wdr4 – tRNA (guanine-N(7)-)-methyltransferase non-catalytic subunit wdr4, Danio rerio

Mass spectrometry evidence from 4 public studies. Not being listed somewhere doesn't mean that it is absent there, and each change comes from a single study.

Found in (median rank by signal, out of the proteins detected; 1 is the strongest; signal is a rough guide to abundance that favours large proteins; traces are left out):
retina — rank 790 of 1300 (1 study)
embryo — rank 3600 of 5700 (2 studies, 2300 to 5000)
larval trunk — rank 4400 of 6800 (1 study)